**Sus scrofa TMEM106B (Transmembrane protein 106B) [A0A287B4J0]**

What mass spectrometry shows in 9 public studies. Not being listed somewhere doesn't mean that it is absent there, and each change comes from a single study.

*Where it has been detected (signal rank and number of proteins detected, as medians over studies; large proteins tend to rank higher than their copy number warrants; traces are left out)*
- lung — no. 2700 of 6100 (1 study)
- proximal colon — no. 2400 of 3500 (1 study)
- pancreatic ductal organoids — no. 3800 of 8300 (1 study)
- lung — no. 3000 of 4600 (1 study)
- pituitary gland — no. 3600 of 6400 (1 study)
- pancreas — no. 3800 of 6900 (1 study)
- caudate nucleus — no. 3400 of 5100 (1 study)
- liver — no. 3800 of 5600 (1 study)

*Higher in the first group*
- 6 months vs 0 months old, small-body Lijiang pigs [longissimus dorsi muscle of small-body Lijiang pigs]: 1.6-fold (n=3)